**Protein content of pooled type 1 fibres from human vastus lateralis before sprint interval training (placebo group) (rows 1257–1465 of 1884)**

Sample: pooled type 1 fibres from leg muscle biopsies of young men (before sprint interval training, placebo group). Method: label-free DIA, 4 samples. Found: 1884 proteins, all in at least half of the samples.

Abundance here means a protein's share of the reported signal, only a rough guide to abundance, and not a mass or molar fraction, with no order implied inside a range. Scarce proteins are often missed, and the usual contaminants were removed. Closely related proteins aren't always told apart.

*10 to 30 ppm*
gene	description
AARS1	Alanine--tRNA ligase, cytoplasmic
AASDHPPT	L-aminoadipate-semialdehyde dehydrogenase-phosphopantetheinyl transferase
ACTR1B	Beta-centractin
ACTR3	Actin-related protein 3
AFM	Afamin
AGPAT3	1-acyl-sn-glycerol-3-phosphate acyltransferase gamma
ALDH16A1	Aldehyde dehydrogenase family 16 member A1
ALDH7A1	Alpha-aminoadipic semialdehyde dehydrogenase
ALOXE3	Hydroperoxide isomerase ALOXE3
ANXA4	Annexin A4
APEX1	DNA repair nuclease/redox regulator APEX1
APRT	Adenine phosphoribosyltransferase
AQP4	Aquaporin-4
ARHGDIB	Rho GDP-dissociation inhibitor 2
ARL8B	ADP-ribosylation factor-like protein 8B
ARMC1	Armadillo repeat-containing protein 1
ASS1	Argininosuccinate synthase
ATL2	Atlastin-2
ATP1A1	Sodium/potassium-transporting ATPase subunit alpha-1
ATP1B4	Protein ATP1B4
BAG2	BAG family molecular chaperone regulator 2
BCAT2	Branched-chain-amino-acid aminotransferase, mitochondrial
BCS1L	Mitochondrial chaperone BCS1
CAND1	Cullin-associated NEDD8-dissociated protein 1
CARNS1	Carnosine synthase 1
CDC42	Cell division control protein 42 homolog
CFB	Complement factor B
CFD	Complement factor D
CFH	Complement factor H
CHCHD7	Coiled-coil-helix-coiled-coil-helix domain-containing protein 7
CHP1	Calcineurin B homologous protein 1
CMA1	Chymase
COASY	Bifunctional coenzyme A synthase
COMTD1	Catechol O-methyltransferase domain-containing protein 1
COPA	Coatomer subunit alpha
COPS5	COP9 signalosome complex subunit 5
COX17	Cytochrome c oxidase copper chaperone
CPA3	Mast cell carboxypeptidase A
CPA4	Carboxypeptidase A4
CSDE1	Cold shock domain-containing protein E1
CSRP1	Cysteine and glycine-rich protein 1
CTSB	Cathepsin B
CUL1	Cullin-1
DAP3	Small ribosomal subunit protein mS29
DAZAP1	DAZ-associated protein 1
DCAF6	DDB1- and CUL4-associated factor 6
DCTN1	Dynactin subunit 1
DDOST	Dolichyl-diphosphooligosaccharide--protein glycosyltransferase 48 kDa subunit
DEFA1/DEFA3	Neutrophil defensin 1
DHRS7B	Dehydrogenase/reductase SDR family member 7B
DHX9	ATP-dependent RNA helicase A
DMAC2L	ATP synthase subunit s, mitochondrial
DNAJA2	DnaJ homolog subfamily A member 2
DNAJB4	DnaJ homolog subfamily B member 4
ECHDC3	Enoyl-CoA hydratase domain-containing protein 3, mitochondrial
ECM1	Extracellular matrix protein 1
EHBP1L1	EH domain-binding protein 1-like protein 1
EIF3C	Eukaryotic translation initiation factor 3 subunit C
EIF3F	Eukaryotic translation initiation factor 3 subunit F
EIF3J	Eukaryotic translation initiation factor 3 subunit J
ELAVL1	ELAV-like protein 1
ERP29	Endoplasmic reticulum resident protein 29
ETHE1	Persulfide dioxygenase ETHE1, mitochondrial
FAHD1	Oxaloacetate tautomerase FAHD1, mitochondrial
FAM98A	Protein FAM98A
FARSA	Phenylalanine--tRNA ligase alpha subunit
GART	Trifunctional purine biosynthetic protein adenosine-3
GFM1	Elongation factor G, mitochondrial
GLOD4	Glyoxalase domain-containing protein 4
GLUL	Glutamine synthetase
GSDMA	Gasdermin-A
GSTZ1	Maleylacetoacetate isomerase
H6PD	GDH/6PGL endoplasmic bifunctional protein
HACD1	Very-long-chain (3R)-3-hydroxyacyl-CoA dehydratase 1
HAL	Histidine ammonia-lyase
HARS1	Histidine--tRNA ligase, cytoplasmic
HINT2	Adenosine 5'-monophosphoramidase HINT2
HLA-DRA	HLA class II histocompatibility antigen, DR alpha chain
HNRNPAB	Heterogeneous nuclear ribonucleoprotein A/B
HNRNPH3	Heterogeneous nuclear ribonucleoprotein H3
HNRNPL	Heterogeneous nuclear ribonucleoprotein L
HNRNPU	Heterogeneous nuclear ribonucleoprotein U
HNRNPUL2	Heterogeneous nuclear ribonucleoprotein U-like protein 2
HOMER1	Homer protein homolog 1
HSD17B12	Very-long-chain 3-oxoacyl-CoA reductase
IAH1	Isoamyl acetate-hydrolyzing esterase 1 homolog
IDI1	Isopentenyl-diphosphate Delta-isomerase 1
ITGA7	Integrin alpha-7
ITIH5	Inter-alpha-trypsin inhibitor heavy chain H5
IVD	Isovaleryl-CoA dehydrogenase, mitochondrial
KPNA1	Importin subunit alpha-5
KYAT1	Kynurenine--oxoglutarate transaminase 1
LAMA4	Laminin subunit alpha-4
LDHD	Probable D-lactate dehydrogenase, mitochondrial
LETM1	Mitochondrial proton/calcium exchanger protein
LGALSL	Galectin-related protein
LPP	Lipoma-preferred partner
LRRC39	Leucine-rich repeat-containing protein 39
MAP2K4	Dual specificity mitogen-activated protein kinase kinase 4
MAPK14	Mitogen-activated protein kinase 14
MEMO1	Protein MEMO1
MLYCD	Malonyl-CoA decarboxylase, mitochondrial
MMAB	Corrinoid adenosyltransferase MMAB
MPC2	Mitochondrial pyruvate carrier 2
MRPL37	Large ribosomal subunit protein mL37
MRPL50	Large ribosomal subunit protein mL50
MT-CO3	Cytochrome c oxidase subunit 3
NAA50	N-alpha-acetyltransferase 50
NDUFAF4	NADH dehydrogenase [ubiquinone] 1 alpha subcomplex assembly factor 4
NDUFB6	NADH dehydrogenase [ubiquinone] 1 beta subcomplex subunit 6
NEK7	Serine/threonine-protein kinase Nek7
NFU1	NFU1 iron-sulfur cluster scaffold homolog, mitochondrial
NHLRC2	NHL repeat-containing protein 2
NLRX1	NLR family member X1
NOS1	Nitric oxide synthase 1
NUDT19	Acyl-coenzyme A diphosphatase NUDT19
OPLAH	5-oxoprolinase
PAK2	Serine/threonine-protein kinase PAK 2
PALLD	Palladin
PARP1	Poly [ADP-ribose] polymerase 1
PCBP2	Poly(rC)-binding protein 2
PCCA	Propionyl-CoA carboxylase alpha chain, mitochondrial
PEA15	Astrocytic phosphoprotein PEA-15
PEBP4	Phosphatidylethanolamine-binding protein 4
PEX11B	Peroxisomal membrane protein 11B
PFDN2	Prefoldin subunit 2
PFKFB1	6-phosphofructo-2-kinase/fructose-2,6-bisphosphatase 1
PGM2L1	Glucose 1,6-bisphosphate synthase
PGM3	Phosphoacetylglucosamine mutase
PITRM1	Presequence protease, mitochondrial
PLIN5	Perilipin-5
POLDIP2	Polymerase delta-interacting protein 2
PPIL1	Peptidyl-prolyl cis-trans isomerase-like 1
PPM1A	Protein phosphatase 1A
PPP1CA	Serine/threonine-protein phosphatase PP1-alpha catalytic subunit
PPP1R14B	Protein phosphatase 1 regulatory subunit 14B
PREB	Guanine nucleotide-exchange factor SEC12
PRKACB	cAMP-dependent protein kinase catalytic subunit beta
PRKAG1	5'-AMP-activated protein kinase subunit gamma-1
PRKCQ	Protein kinase C theta type
PRMT1	Protein arginine N-methyltransferase 1
PSMD12	26S proteasome non-ATPase regulatory subunit 12
PSMD14	26S proteasome non-ATPase regulatory subunit 14
PSMD4	26S proteasome non-ATPase regulatory subunit 4
PSME2	Proteasome activator complex subunit 2
PVALB	Parvalbumin alpha
RAB9B	Ras-related protein Rab-9B
RBP4	Retinol-binding protein 4
RCN2	Reticulocalbin-2
RCSD1	CapZ-interacting protein
REEP5	Receptor expression-enhancing protein 5
RHOA	Transforming protein RhoA
RPL11	Large ribosomal subunit protein uL5
RPL3L	Ribosomal protein uL3-like
RPL5	Large ribosomal subunit protein uL18
RPL6	Large ribosomal subunit protein eL6
RPL7A	Large ribosomal subunit protein eL8
RPL9	Large ribosomal subunit protein uL6
RPS19	Small ribosomal subunit protein eS19
RPS24	Small ribosomal subunit protein eS24
RPS3A	Small ribosomal subunit protein eS1
RPS4X	Small ribosomal subunit protein eS4, X isoform
RPS8	Small ribosomal subunit protein eS8
RTCA	RNA 3'-terminal phosphate cyclase
RYR2	Ryanodine receptor 2
SAMHD1	Deoxynucleoside triphosphate triphosphohydrolase SAMHD1
SEPTIN11	Septin-11
SEPTIN7	Septin-7
SERPINA12	Serpin A12
SGTA	Small glutamine-rich tetratricopeptide repeat-containing protein alpha
SIRT3	NAD-dependent protein deacetylase sirtuin-3, mitochondrial
SLC25A24	Mitochondrial adenyl nucleotide antiporter SLC25A24
SLC25A42	Mitochondrial coenzyme A transporter SLC25A42
SLC27A1	Long-chain fatty acid transport protein 1
SLC35A4	SLC35A4 upstream open reading frame protein
SNCA	Alpha-synuclein
SNTB2	Beta-2-syntrophin
SNX2	Sorting nexin-2
SNX3	Sorting nexin-3
SPATA31C1	Spermatogenesis-associated protein 31C1
STAT3	Signal transducer and activator of transcription 3
STX4	Syntaxin-4
SUCLG2	Succinate--CoA ligase [GDP-forming] subunit beta, mitochondrial
SUN2	SUN domain-containing protein 2
SYNCRIP	Heterogeneous nuclear ribonucleoprotein Q
TACC2	Transforming acidic coiled-coil-containing protein 2
TBCB	Tubulin-folding cofactor B
TFRC	Transferrin receptor protein 1
THAP4	Peroxynitrite isomerase THAP4
TIMM50	Mitochondrial import inner membrane translocase subunit TIM50
TMED9	Transmembrane emp24 domain-containing protein 9
TMEM126A	Transmembrane protein 126A
TMEM38B	Trimeric intracellular cation channel type B
TMT1A	Thiol S-methyltransferase TMT1A
TMX3	Protein disulfide-isomerase TMX3
TNPO1	Transportin-1
TNXB	Tenascin-X
TPD52L2	Tumor protein D54
TUBB4A	Tubulin beta-4A chain
UBL5	Ubiquitin-like protein 5
USP9X	Ubiquitin carboxyl-terminal hydrolase 9X
VARS1	Valine--tRNA ligase
VPS25	Vacuolar protein-sorting-associated protein 25
VWA8	von Willebrand factor A domain-containing protein 8
VWF	von Willebrand factor
XPO7	Exportin-7
XRCC6	X-ray repair cross-complementing protein 6
ZG16B	Pancreatic adenocarcinoma up-regulated factor
ZYX	Zyxin